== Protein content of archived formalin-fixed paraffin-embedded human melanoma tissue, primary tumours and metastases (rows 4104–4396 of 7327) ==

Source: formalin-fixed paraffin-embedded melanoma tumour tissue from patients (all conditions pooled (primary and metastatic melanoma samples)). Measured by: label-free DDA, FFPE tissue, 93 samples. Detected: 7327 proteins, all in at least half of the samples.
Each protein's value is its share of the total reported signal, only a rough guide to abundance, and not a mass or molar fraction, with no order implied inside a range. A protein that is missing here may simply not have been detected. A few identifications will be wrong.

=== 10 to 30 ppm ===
ABC-type organic anion transporter ABCA8 (ABCA8); Alcohol dehydrogenase 1A (ADH1A); Activity-dependent neuroprotector homeobox protein (ADNP); 2-aminoethanethiol dioxygenase (ADO); Protein argonaute-2 (AGO2); Chitobiosyldiphosphodolichol beta-mannosyltransferase (ALG1); Ankyrin repeat domain-containing protein 13A (ANKRD13A); DNA dC->dU-editing enzyme APOBEC-3F (APOBEC3F); Apolipoprotein C-II (APOC2); Serine/threonine-protein kinase A-Raf (ARAF); Retroviral-like aspartic protease 1 (ASPRV1).
ATPase family AAA domain-containing protein 3B (ATAD3B); Ataxin-3 (ATXN3); Beclin-1 (BECN1); TATA-binding protein-associated factor 172 (BTAF1); Transcription factor BTF3 (BTF3); C2 domain-containing protein 5 (C2CD5); C5a anaphylatoxin chemotactic receptor 1 (C5AR1); UPF0598 protein C8orf82 (C8orf82); Carbonic anhydrase 3 (CA3); Carbonic anhydrase 5B, mitochondrial (CA5B); Calcium/calmodulin-dependent protein kinase type II subunit gamma (CAMK2G).
Adenylyl cyclase-associated protein 2 (CAP2); Calpain-5 (CAPN5); Chromobox protein homolog 8 (CBX8); Girdin (CCDC88A); CD177 antigen (CD177); Hematopoietic progenitor cell antigen CD34 (CD34); Cell division cycle protein 16 homolog (CDC16); Ubiquitin-conjugating enzyme E2 R1 (CDC34); CCAAT/enhancer-binding protein beta (CEBPB); Cilia- and flagella-associated protein 20 (CFAP20); Cingulin (CGN).
MICOS complex subunit MIC25 (CHCHD6); Choline/ethanolamine kinase (CHKB); Methylosome subunit pICln (CLNS1A); UMP-CMP kinase 2, mitochondrial (CMPK2); Cytochrome c oxidase assembly factor 7 (COA7); COMM domain-containing protein 9 (COMMD9); COP9 signalosome complex subunit 8 (COPS8); Coatomer subunit zeta-1 (COPZ1); 2-methoxy-6-polyprenyl-1,4-benzoquinol methylase, mitochondrial (COQ5); Atypical kinase COQ8A, mitochondrial (COQ8A); Cytochrome c oxidase copper chaperone (COX17).
Carboxypeptidase D (CPD); Complement receptor type 1 (CR1); Cystatin-M (CST6); RNA polymerase-associated protein CTR9 homolog (CTR9); Protein CutA (CUTA); CXXC-type zinc finger protein 1 (CXXC1); Cytochrome b5 type B (CYB5B); Cytochrome P450 7B1 (CYP7B1); DAZ-associated protein 1 (DAZAP1); Dephospho-CoA kinase domain-containing protein (DCAKD); Triacylglycerol hydrolase DDHD2 (DDHD2).
Disks large-associated protein 4 (DLGAP4); DmX-like protein 1 (DMXL1); DnaJ homolog subfamily B member 12 (DNAJB12); DnaJ homolog subfamily B member 2 (DNAJB2); Dipeptidyl peptidase 8 (DPP8); Protein dpy-30 homolog (DPY30); Protein Dr1 (DR1); Desmoglein-2 (DSG2); D-aminoacyl-tRNA deacylase 1 (DTD1); Dystrobrevin alpha (DTNA); Dynein light chain roadblock-type 1 (DYNLRB1).
Endothelin-converting enzyme 1 (ECE1); EGF-containing fibulin-like extracellular matrix protein 2 (EFEMP2); ETS-related transcription factor Elf-1 (ELF1); Elongin-C (ELOC); Endoplasmic reticulum membrane protein complex subunit 7 (EMC7); Echinoderm microtubule-associated protein-like 1 (EML1); Enolase-phosphatase E1 (ENOPH1); EGF domain-specific O-linked N-acetylglucosamine transferase (EOGT); Mammalian ependymin-related protein 1 (EPDR1); Ephrin type-A receptor 2 (EPHA2); General transcription and DNA repair factor IIH helicase subunit XPD (ERCC2).
Endoplasmic reticulum-Golgi intermediate compartment protein 2 (ERGIC2); Erlin-1 (ERLIN1); Exosome complex component RRP42 (EXOSC7); Coagulation factor IX (F9); Protein FAM162A (FAM162A); Fanconi anemia group I protein (FANCI); Phenylalanine--tRNA ligase, mitochondrial (FARS2); FAST kinase domain-containing protein 5, mitochondrial (FASTKD5); F-box/LRR-repeat protein 18 (FBXL18); F-box/LRR-repeat protein 8 (FBXL8); F-box only protein 7 (FBXO7).
F-BAR domain only protein 2 (FCHO2); Ficolin-1 (FCN1); FH1/FH2 domain-containing protein 1 (FHOD1); Formin-like protein 2 (FMNL2); Protein furry homolog (FRY); Growth/differentiation factor 15 (GDF15); Gem-associated protein 4 (GEMIN4); Glutaredoxin-1 (GLRX); Guanine nucleotide-binding protein G(I)/G(S)/G(O) subunit gamma-2 (GNG2); Golgi integral membrane protein 4 (GOLIM4); Glypican-1 (GPC1).
G protein-regulated inducer of neurite outgrowth 3 (GPRIN3); Maleylacetoacetate isomerase (GSTZ1); Granzyme A (GZMA); Putative histone H2B type 2-C (H2BC20P); 3-hydroxyanthranilate 3,4-dioxygenase (HAAO); Very-long-chain (3R)-3-hydroxyacyl-CoA dehydratase 2 (HACD2); 2-Hydroxyacid oxidase 2 (HAO2); Haloacid dehalogenase-like hydrolase domain-containing protein 2 (HDHD2); Probable helicase with zinc finger domain (HELZ); Protein HGH1 homolog (HGH1); High mobility group protein HMGI-C (HMGA2).
High mobility group protein B3 (HMGB3); Hematopoietic prostaglandin D synthase (HPGDS); Inactive hydroxysteroid dehydrogenase-like protein 1 (HSDL1); Voltage-gated hydrogen channel 1 (HVCN1); Isopentenyl-diphosphate Delta-isomerase 1 (IDI1); Insulin-like growth factor-binding protein 7 (IGFBP7); Immunoglobulin lambda variable 3-1 (IGLV3-1); Integrator complex subunit 13 (INTS13); E3 ubiquitin-protein ligase Itchy homolog (ITCH); Histone acetyltransferase KAT7 (KAT7); Lysine-specific demethylase 2A (KDM2A).
Lysine-specific demethylase 3B (KDM3B); Protein TALPID3 (KIAA0586); Sickle tail protein homolog (KIAA1217); Kinesin-like protein KIF13A (KIF13A); GTPase KRas (KRAS); Keratin, type I cuticular Ha2 (KRT32); Inner nuclear membrane protein Man1 (LEMD3); Lysosomal acid lipase/cholesteryl ester hydrolase (LIPA); Apolipoprotein(a) (LPA); Leucine-rich repeat-containing protein 15 (LRRC15); Leucine-rich repeat-containing protein 25 (LRRC25).
E3 ubiquitin-protein ligase LRSAM1 (LRSAM1); Mapk-regulated corepressor-interacting protein 1 (MCRIP1); MTOR-associated protein MEAK7 (MEAK7); Mediator of RNA polymerase II transcription subunit 1 (MED1); Major facilitator superfamily domain-containing protein 10 (MFSD10); Melanoma inhibitory activity protein 2 (MIA2); Proliferation marker protein Ki-67 (MKI67); MOB kinase activator 2 (MOB2); Vacuolar fusion protein MON1 homolog B (MON1B); DNA-3-methyladenine glycosylase (MPG); Large ribosomal subunit protein bL21m (MRPL21).
Large ribosomal subunit protein mL45 (MRPL45); Small ribosomal subunit protein bS6m (MRPS6); RNA-binding protein Musashi homolog 2 (MSI2); Mitochondrial peptide methionine sulfoxide reductase (MSRA); Methionine-R-sulfoxide reductase B2, mitochondrial (MSRB2); ATP synthase F(0) complex subunit a (MT-ATP6); Myosin light chain 6B (MYL6B); Alpha-N-acetylgalactosaminidase (NAGA); Nuclear receptor corepressor 1 (NCOR1); NADH dehydrogenase [ubiquinone] 1 alpha subcomplex subunit 8 (NDUFA8); NADH dehydrogenase [ubiquinone] 1 beta subcomplex subunit 7 (NDUFB7).
Nectin-2 (NECTIN2); Negative elongation factor A (NELFA); Neurofibromin (NF1); Nuclear factor 1 X-type (NFIX); MKI67 FHA domain-interacting nucleolar phosphoprotein (NIFK); NF-kappa-B-repressing factor (NKRF); Nucleolar protein 6 (NOL6); RNA-binding protein Nova-2 (NOVA2); Neuropilin-2 (NRP2); NudC domain-containing protein 3 (NUDCD3); U8 snoRNA-decapping enzyme (NUDT16).
Diphosphoinositol polyphosphate phosphohydrolase 2 (NUDT4); Nucleoporin NUP188 (NUP188); Nucleoporin Nup37 (NUP37); Nucleoredoxin (NXN); 2-oxoglutarate and iron-dependent oxygenase domain-containing protein 3 (OGFOD3); Oligosaccharyltransferase complex subunit OSTC (OSTC); Deubiquitinase OTUD6B (OTUD6B); Esterase OVCA2 (OVCA2); Serine/threonine-protein kinase PAK 4 (PAK4); Gamma-parvin (PARVG); Peroxisomal trans-2-enoyl-CoA reductase (PECR).
Phosphoglycerate kinase 2 (PGK2); 14 kDa phosphohistidine phosphatase (PHPT1); Cytosolic phospholipase A2 (PLA2G4A); Phospholipase D1 (PLD1); Perilipin-2 (PLIN2); Plasmalemma vesicle-associated protein (PLVAP); Myelin P2 protein (PMP2); Probable thioesterase PNKD (PNKD); Calcium-independent phospholipase A2-gamma (PNPLA8); DNA-directed RNA polymerase I subunit RPA49 (POLR1E); Nuclear envelope pore membrane protein POM 121C (POM121C).
Ribonucleases P/MRP protein subunit POP1 (POP1); Peptidyl-prolyl cis-trans isomerase-like 4 (PPIL4); Serine/threonine-protein phosphatase PP1-gamma catalytic subunit (PPP1CC); Peptidylprolyl isomerase domain and WD repeat-containing protein 1 (PPWD1); Guanine nucleotide-exchange factor SEC12 (PREB); Protein arginine N-methyltransferase 3 (PRMT3); Proteasome assembly chaperone 2 (PSMG2); Prostaglandin reductase 3 (PTGR3); Prostaglandin G/H synthase 1 (PTGS1); Periodic tryptophan protein 1 homolog (PWP1); Glycogen phosphorylase, muscle form (PYGM).
Pregnancy zone protein (PZP); Glutaminyl-peptide cyclotransferase (QPCT); Ras-related protein Rab-4A (RAB4A); Ras-related protein Rab-6B (RAB6B); Prenylated Rab acceptor protein 1 (RABAC1); Ras GTPase-activating protein 3 (RASA3); RAS guanyl-releasing protein 2 (RASGRP2); RNA-binding protein 27 (RBM27); RNA-binding protein 42 (RBM42); RCC1-like G exchanging factor-like protein (RCC1L); Retinol dehydrogenase 13 (RDH13).
Man(5)GlcNAc(2)-PP-dolichol translocation protein RFT1 (RFT1); Regulator of G-protein signaling 10 (RGS10); Mitochondrial Rho GTPase 2 (RHOT2); RILP-like protein 1 (RILPL1); Ribosomal oxygenase 1 (RIOX1); Retinaldehyde-binding protein 1 (RLBP1); RING finger protein 214 (RNF214); Ribosomal protein eL42-like (RPL36AL); Remodeling and spacing factor 1 (RSF1); RNA polymerase-associated protein RTF1 homolog (RTF1); Protein S100-A14 (S100A14).
NAD(+) hydrolase SARM1 (SARM1); Scavenger receptor class B member 1 (SCARB1); Sec1 family domain-containing protein 2 (SCFD2); Secretogranin-3 (SCG3); Stromal cell-derived factor 2-like protein 1 (SDF2L1); 45 kDa calcium-binding protein (SDF4); Epimerase family protein SDR39U1 (SDR39U1); L-serine dehydratase/L-threonine deaminase (SDS); Selenide, water dikinase 2 (SEPHS2); Plasma serine protease inhibitor (SERPINA5); Serpin B10 (SERPINB10).
Secreted frizzled-related protein 2 (SFRP2); NAD-dependent protein deacylase sirtuin-5, mitochondrial (SIRT5); Solute carrier family 15 member 4 (SLC15A4); Mitochondrial dicarboxylate carrier (SLC25A10); Zinc transporter 7 (SLC30A7); Serine/threonine-protein kinase SMG1 (SMG1); Synaptosomal-associated protein 29 (SNAP29); Sortilin-related receptor (SORL1); Spectrin beta chain, non-erythrocytic 4 (SPTBN4); Serine palmitoyltransferase 2 (SPTLC2); Sequestosome-1 (SQSTM1).
Sushi repeat-containing protein SRPX (SRPX); Stabilin-2 (STAB2); Striatin-interacting protein 1 (STRIP1); Syntaxin-18 (STX18); Sulfotransferase 2B1 (SULT2B1); Small ubiquitin-related modifier 1 (SUMO1); Sulfite oxidase, mitochondrial (SUOX); Protein TANC1 (TANC1); TBC1 domain family member 4 (TBC1D4); Tudor domain-containing protein 7 (TDRD7); Transcriptional enhancer factor TEF-1 (TEAD1).
Protein-glutamine gamma-glutamyltransferase 5 (TGM5); Protein THEMIS (THEMIS); Mitochondrial import inner membrane translocase subunit Tim13 (TIMM13); Mitochondrial import inner membrane translocase subunit Tim29 (TIMM29); Complex I assembly factor TIMMDC1, mitochondrial (TIMMDC1); Metalloproteinase inhibitor 2 (TIMP2); TLC domain-containing protein 3A (TLCD3A); Transmembrane emp24 domain-containing protein 3 (TMED3); Protein TMED8 (TMED8); Transmembrane protein 160 (TMEM160); Transmembrane protein 161B (TMEM161B).
Tropomodulin-1 (TMOD1); Thymosin beta-10 (TMSB10); Tumor necrosis factor alpha-induced protein 8-like protein 2 (TNFAIP8L2); Transformer-2 protein homolog alpha (TRA2A); Trafficking protein particle complex subunit 12 (TRAPPC12); Tripartite motif-containing protein 26 (TRIM26); Triple functional domain protein (TRIO); Pachytene checkpoint protein 2 homolog (TRIP13); Telomerase RNA component interacting RNase (TRIR); Pseudouridylate synthase TRUB1 (TRUB1); Pre-rRNA-processing protein TSR1 homolog (TSR1).
Tetratricopeptide repeat protein 4 (TTC4); Tyrosinase (TYR); Ubiquitin/ISG15-conjugating enzyme E2 L6 (UBE2L6); Ubiquitin domain-containing protein UBFD1 (UBFD1); UbiA prenyltransferase domain-containing protein 1 (UBIAD1); Ufm1-specific protease 2 (UFSP2); UDP-glucuronosyltransferase 2B4 (UGT2B4); U3 small nucleolar RNA-associated protein 6 homolog (UTP6); Vacuolar protein sorting-associated protein 26B (VPS26B); pre-mRNA 3' end processing protein WDR33 (WDR33); WD repeat-containing protein 43 (WDR43).
Xanthine dehydrogenase/oxidase (XDH); DNA repair protein complementing XP-C cells (XPC); Exportin-6 (XPO6); YTH domain-containing family protein 2 (YTHDF2); Zinc finger FYVE domain-containing protein 16 (ZFYVE16); Zinc finger protein 22 (ZNF22); Zinc finger protein 346 (ZNF346).